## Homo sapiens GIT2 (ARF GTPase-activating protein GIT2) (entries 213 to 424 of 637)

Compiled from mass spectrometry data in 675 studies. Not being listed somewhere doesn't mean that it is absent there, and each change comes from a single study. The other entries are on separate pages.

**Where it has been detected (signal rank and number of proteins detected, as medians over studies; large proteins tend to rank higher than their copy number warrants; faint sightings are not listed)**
• induced neurons — no. 2800 of 7600 (3 studies, 2100 to 5200)
• SKOV3-IP1 cells — no. 2600 of 6300 (1 study)
• Mast97 cells — no. 3000 of 8700 (1 study)
• ovarian tumor — no. 2800 of 7300 (3 studies, 2300 to 2800)
• skin fibroblasts — no. 2100 of 3900 (6 studies, 1600 to 2500)
• exocrine pancreas parenchyma — no. 2500 of 5900 (1 study)
• astrocytes — no. 2300 of 4800 (2 studies, 1400 to 3200)
• SNU-C5 cells — no. 3000 of 8000 (1 study)
• head and neck squamous cell carcinoma tumor — no. 3200 of 9200 (1 study)
• mature monocyte-derived dendritic cells (Homo sapiens with human herpesvirus 1) — no. 2100 of 3800 (1 study)
• dental pulp stem cells — no. 2200 of 4400 (1 study)
• RMG-1 cells — no. 1700 of 2500 (1 study)
• medulla oblongata — no. 1800 of 2900 (1 study)
• tonsil — no. 2400 of 5000 (1 study)
• HFFF-TERT fibroblasts — no. 2800 of 6900 (2 studies, 1800 to 3900)
• heart left ventricle — no. 2800 of 6800 (2 studies, 2600 to 3000)
• umbilical vein endothelial cells — no. 2600 of 5600 (2 studies, 1900 to 3200)
• T24 cells — no. 3000 of 7700 (2 studies, 1600 to 4400)
• RKO cells — no. 2600 of 5900 (7 studies, 2000 to 3300)
• blood — no. 2000 of 3400 (1 study)
• HFFF-TERT fibroblasts (Homo sapiens with Vaccinia virus) — no. 2900 of 6900 (2 studies, 1800 to 3900)
• SNU-423 cells — no. 2800 of 6600 (1 study)
• GSC456 glioblastoma stem cells — no. 2900 of 7000 (1 study)
• urothelial cells — no. 3000 of 7500 (1 study)
• SK-MEL-147 cells — no. 3100 of 8000 (1 study)
• femoral artery — no. 2100 of 3600 (1 study)
• endothelial colony forming cells — no. 3200 of 8300 (1 study)
• HFF-1 cells (Homo sapiens with Monkeypox virus) — no. 1900 of 3000 (1 study)
• mature monocyte-derived dendritic cells — no. 2100 of 3800 (1 study)
• articular chondrocytes — no. 3000 of 7200 (1 study)
• HaCaT cells (Homo sapiens with Human alphaherpesvirus 1) — no. 2600 of 5800 (1 study)
• iPSC-derived cortical neurons — no. 2400 of 4600 (1 study)
• cortical plate — no. 1800 of 2600 (1 study)
• kidney tubulointerstitium — no. 2900 of 6800 (1 study)
• monocytes (Homo sapiens with Zika virus) — no. 1900 of 2800 (1 study)
• SCaBER cells — no. 2600 of 5400 (1 study)
• pericytes (Homo sapiens with Severe acute respiratory syndrome coronavirus 2) — no. 2800 of 6500 (1 study)
• HUVEC-CS cells — no. 2700 of 5900 (1 study)
• OVCAR-8 cells — no. 2800 of 6300 (2 studies, 2600 to 3100)
• urothelial cells (Homo sapiens with BK polyomavirus) — no. 3100 of 7500 (1 study)
• A2780 cells — no. 3100 of 7600 (2 studies, 1800 to 4400)
• aortic endothelial cells — no. 2800 of 6100 (2 studies, 1600 to 4000)
• bronchoalveolar lavage fluid — no. 2400 of 4600 (1 study)
• cardiac organoids — no. 2900 of 6600 (1 study)
• MOLT-4 cells — no. 2700 of 5600 (2 studies, 2000 to 3300)
• PANC-1 cells — no. 3000 of 7200 (4 studies, 2900 to 3300)
• HEL cells — no. 2700 of 5500 (1 study)
• ARPE-19 cells — no. 2900 of 6600 (2 studies, 2700 to 3200)
• pericytes (Homo sapiens with Human immunodeficiency virus 1 with Severe acute respiratory syndrome coronavirus 2) — no. 2900 of 6500 (1 study)
• KM12C cells — no. 3000 of 6800 (1 study)
• melanoma tumor — no. 1900 of 2700 (1 study)
• MUTZ-3 cells — no. 2300 of 4200 (1 study)
• glioblastoma tumor — no. 2000 of 3100 (1 study)
• Hep3B2.1-7 cells — no. 2900 of 6600 (1 study)
• HLE-B3 cells — no. 2500 of 4600 (1 study)
• cardiac endothelial cells — no. 3300 of 8400 (1 study)
• liver metastasis — no. 3000 of 7000 (1 study)
• pelvis — no. 2700 of 5400 (1 study)
• T cells — no. 2300 of 4000 (5 studies, 1900 to 2600)
• brain — no. 2600 of 5100 (3 studies, 1200 to 3100)
• CD8+ T cells — no. 2000 of 2900 (1 study)
• interventricular septum — no. 2700 of 5400 (1 study)
• urinary bladder — no. 2500 of 4600 (1 study)
• pericytes — no. 3000 of 6500 (1 study)
• myotubes — no. 2200 of 3500 (2 studies, 1100 to 3200)
• U2OS cells — no. 3200 of 7700 (6 studies, 280 to 5100)
• BeWo b30 cells — no. 2100 of 3300 (1 study)
• vertebra — no. 2800 of 5700 (1 study)
• embryonic stem cells — no. 3600 of 9300 (2 studies, 3300 to 3800)
• MDA-MB-231 cells — no. 2900 of 6300 (16 studies, middle half 2400 to 3600)
• brown adipocytes — no. 2000 of 3100 (1 study)
• skin — no. 2400 of 4100 (4 studies, 1800 to 2600)
• MEG-01 cells — no. 3200 of 7300 (2 studies, 2700 to 3700)
• lung tumor — no. 3000 of 6600 (3 studies, 1400 to 3200)
• renal proximal tubular epithelial cells — no. 3300 of 7500 (1 study)
• prefrontal cortex — no. 3500 of 8500 (1 study)
• iPSC-derived cardioids — no. 2500 of 4600 (1 study)
• PC-3 cells — no. 3100 of 6900 (7 studies, 2300 to 4700)
• bronchial epithelial cells (Homo sapiens with Severe acute respiratory syndrome coronavirus 2) — no. 2800 of 5400 (1 study)
• RC-K8 cells — no. 3300 of 7800 (1 study)
• blood outgrowth endothelial cells — no. 3500 of 8300 (1 study)
• soleus muscle — no. 2300 of 3600 (1 study)
• kidney cortex — no. 3000 of 6200 (1 study)
• U-87 MG cells — no. 3400 of 7900 (2 studies, 3300 to 3500)
• THP-1 cells (Homo sapiens with Mycobacterium marinum) — no. 2100 of 3100 (1 study)
• blood platelets — no. 2500 of 4100 (1 study)
• NB1 cells — no. 3500 of 8300 (2 studies, 2400 to 4600)
• bronchial epithelial cells (Homo sapiens with Severe acute respiratory syndrome-related coronavirus) — no. 2800 of 5400 (1 study)
• THP-1 macrophages (Homo sapiens with Vaccinia virus) — no. 3300 of 7200 (1 study)
• KM12SM cells — no. 3100 of 6700 (1 study)
• CD4+ T cells — no. 3400 of 7700 (2 studies, 2000 to 4800)
• keratinocytes — no. 2400 of 3800 (3 studies, 2100 to 3300)
• JJN-3 cells — no. 3500 of 8400 (1 study)
• renal proximal tubular epithelial cells (Homo sapiens with BK polyomavirus) — no. 3300 of 7500 (1 study)
• MAST109 cells — no. 3600 of 8700 (1 study)
• SK-N-BE(2) cells — no. 3200 of 6800 (2 studies, 2400 to 3900)
• pancreatic stroma — no. 2800 of 5300 (1 study)
• thyroid gland — no. 2500 of 4000 (1 study)
• cardiac microtissue — no. 2200 of 3300 (1 study)
• LOUCY cells — no. 2400 of 3600 (1 study)
• ileum — no. 2300 of 3500 (1 study)
• BLM cells — no. 3400 of 7700 (1 study)
• HFFF-TERT fibroblasts (Homo sapiens with human cytomegalovirus) — no. 3000 of 5800 (1 study)
• K029A cells — no. 3200 of 6600 (1 study)
• liver endothelial cells — no. 3600 of 8400 (1 study)
• bronchial epithelial cells — no. 2900 of 5500 (1 study)
• DAOY cells — no. 3300 of 7000 (1 study)
• Flp-In T-REx 293 cells — no. 3600 of 8300 (1 study)
• iPSC-derived neural cells — no. 3600 of 8300 (1 study)
• SW1990 cells — no. 3300 of 7000 (1 study)
• low-grade serous ovarian carcinoma cell lines — no. 2900 of 5500 (1 study)
• OCI-Ly1 cells — no. 3500 of 7900 (1 study)
• iPSC-derived endothelial cells — no. 3300 of 6700 (1 study)
• A549-hACE2 cells (Homo sapiens with Severe acute respiratory syndrome coronavirus 2) — no. 3200 of 6700 (1 study)
• KCNR cells — no. 3700 of 8700 (1 study)
• stem cell-derived cardiomyocyte aggregates — no. 2500 of 4000 (1 study)
• A549-hACE2 cells — no. 3300 of 6700 (1 study)
• craniopharyngioma — no. 2900 of 5300 (1 study)
• cancer cell lines — no. 3300 of 6900 (2 studies, 2100 to 4600)
• BT-549 cells — no. 3400 of 7000 (3 studies, 3100 to 4400)
• breast tumor — no. 2800 of 4700 (4 studies, 1500 to 3800)
• coronary artery endothelial cells — no. 2800 of 4800 (1 study)
• AC16 cells — no. 3300 of 6500 (2 studies)
• skull — no. 2900 of 5100 (1 study)
• SH-SY5Y cells — no. 3600 of 8000 (10 studies, middle half 3000 to 4200)
• PSN1 cells — no. 3900 of 8900 (1 study)
• gingival fibroblasts (Homo sapiens with Human alphaherpesvirus 1) — no. 2900 of 5200 (1 study)
• iPSC-derived cardiomyocytes — no. 3300 of 6400 (4 studies, 1100 to 5400)
• CCRF-CEM cells — no. 2500 of 3600 (1 study)
• Flp-In 293 cells — no. 3600 of 7700 (1 study)
• kidney endothelial cells — no. 3800 of 8500 (1 study)
• MNT-1 cells — no. 3200 of 5800 (2 studies, 2300 to 4000)
• liver spheroids — no. 3200 of 5900 (1 study)
• A375 cells — no. 3400 of 6500 (8 studies, middle half 2900 to 3700)
• Hs 578T cells — no. 3200 of 5800 (1 study)
• HUVEC — no. 3600 of 7500 (4 studies, 3000 to 4300)
• organotypic epidermis — no. 3400 of 6700 (1 study)
• cardiac fibroblasts — no. 2600 of 3900 (1 study)
• KM12 cells — no. 3100 of 5500 (2 studies, 2400 to 3800)
• lung endothelial cells — no. 3900 of 8500 (1 study)
• Merkel cell carcinoma xenograft tumor (Homo sapiens with Mus musculus) — no. 4400 of 11000 (1 study)
• colon mucosa — no. 2900 of 4600 (2 studies, 2400 to 3300)
• T47D cells — no. 3200 of 5800 (2 studies, 3100 to 3400)
• dermal microvascular endothelial cells — no. 3500 of 6700 (2 studies, 2300 to 4600)
• RPTEC/TERT1 cells — no. 2700 of 4000 (1 study)
• cholangiocytes — no. 3700 of 7500 (1 study)
• LGG275 astrocytoma cells — no. 3100 of 5300 (1 study)
• pancreatic cancer cells — no. 3400 of 6300 (1 study)
• C-28/I2 cells — no. 2700 of 3800 (1 study)
• A549-ACE2 cells (Homo sapiens with Severe acute respiratory syndrome coronavirus 2) — no. 3400 of 6000 (2 studies, 2900 to 3800)
• hippocampus — no. 3100 of 5000 (2 studies, 2700 to 3400)
• iPSC-derived neurons — no. 3900 of 8100 (3 studies, 3100 to 4600)
• liver — no. 3100 of 5100 (9 studies, middle half 2900 to 3200)
• glioma stem cells — no. 3700 of 7000 (1 study)
• iPSC-derived midbrain dopaminergic neurons — no. 3600 of 6800 (2 studies, 2900 to 4300)
• H4 cells — no. 3100 of 5100 (1 study)
• SK-N-BE(2)-C cells — no. 3000 of 4700 (1 study)
• MDA-MB-468 cells — no. 4600 of 11000 (1 study)
• brain endothelial cells — no. 4100 of 8500 (1 study)
• HEK293 cells — no. 3700 of 7100 (20 studies, middle half 3200 to 4300)
• QBI-293 cells — no. 3700 of 7000 (1 study)
• aortic smooth muscle cells — no. 3200 of 5300 (1 study)
• A549 cells (Homo sapiens with Simian adenovirus Y25 with Severe acute respiratory syndrome coronavirus 2) — no. 3500 of 6400 (1 study)
• pancreas — no. 3500 of 6200 (3 studies, 600 to 3700)
• transplanted colon organoids — no. 3000 of 4700 (1 study)
• WM239A cells — no. 3700 of 7200 (1 study)
• A549-ACE2 cells — no. 3400 of 6000 (2 studies, 2900 to 3900)
• carotid atherosclerotic plaque — no. 3000 of 4400 (1 study)
• HMy2.C1R cells — no. 3900 of 7700 (1 study)
• astrocytes (Homo sapiens with Severe acute respiratory syndrome coronavirus 2) — no. 3300 of 5600 (1 study)
• MEL202 R625G-DEG cells — no. 4000 of 7900 (1 study)
• temporal cortex — no. 2900 of 4300 (1 study)
• breast — no. 3700 of 6600 (2 studies, 3300 to 4000)
• MelJuSo cells — no. 3700 of 6700 (1 study)
• A549 cells — no. 3900 of 7500 (12 studies, middle half 3300 to 4300)
• cerebral cortex — no. 3400 of 5500 (2 studies, 3300 to 3500)
• sperm — no. 3200 of 5000 (3 studies, 2400 to 5700)
• colon goblet cells — no. 3700 of 6800 (1 study)
• hippocampal graft (Homo sapiens with Mus musculus) — no. 4000 of 7600 (1 study)
• anterior lens capsule — no. 3400 of 5500 (1 study)
• NCI-H1975 cells — no. 4100 of 7900 (1 study)
• Caco-2 cells (Homo sapiens with Severe acute respiratory syndrome coronavirus 2) — no. 3200 of 4900 (1 study)
• hESC-derived organoids — no. 3900 of 7200 (1 study)
• astrocytes (Homo sapiens with Human immunodeficiency virus 1 with Severe acute respiratory syndrome coronavirus 2) — no. 3400 of 5600 (1 study)
• SW620 cells — no. 3900 of 7300 (2 studies, 3000 to 4900)
• SNU-387 cells — no. 3600 of 6300 (2 studies, 3000 to 4300)
• lung microvascular endothelial cells — no. 3100 of 4600 (1 study)
• GAMG cells — no. 3800 of 7000 (2 studies, 3500 to 4200)
• esophagus — no. 3600 of 5900 (2 studies, 3400 to 3700)
• EBC-1 cells — no. 3900 of 7100 (1 study)
• DLD-1 cells — no. 4100 of 7800 (4 studies, 1800 to 5000)
• DU145 cells — no. 3600 of 6200 (2 studies, 2800 to 4500)
• NCI-H2030 cells — no. 4100 of 7900 (1 study)
• stem cell-derived islets — no. 3200 of 4700 (1 study)
• entorhinal cortex — no. 3200 of 4800 (1 study)
• MCF10A cells — no. 4000 of 7400 (3 studies, 4000 to 5700)
• Huh7 cells (Homo sapiens with Severe acute respiratory syndrome coronavirus 2) — no. 3600 of 5900 (2 studies, 1900 to 5200)
• induced pluripotent stem cells — no. 4200 of 8000 (5 studies, 1800 to 5200)
• MCF-7 cells — no. 4100 of 7600 (10 studies, middle half 3800 to 5100)
• cortical organoids — no. 3500 of 5400 (2 studies, 3000 to 4100)
• VCaP cells — no. 4000 of 7100 (1 study)
• HPAC cells — no. 3700 of 6100 (1 study)
• Huh7 cells — no. 4200 of 7600 (7 studies, 2600 to 5200)
• iPSC-derived neuronal cells — no. 4200 of 7600 (1 study)
• KM12L4a cells — no. 3600 of 5600 (1 study)
• embryoid bodies — no. 4100 of 7200 (1 study)
• MFM223 and MDA-MB-231 cells — no. 4000 of 6900 (1 study)
• A549 cells (Homo sapiens with Human adenovirus C serotype 5) — no. 3600 of 5600 (1 study)
• cultured breast cell line — no. 4100 of 6900 (1 study)
• Huh7 cells (Homo sapiens with MERS coronavirus) — no. 4000 of 6900 (1 study)
• A431 cells — no. 4400 of 8000 (2 studies, 3800 to 4900)
• BT-474 cells — no. 4200 of 7300 (2 studies, 3300 to 5100)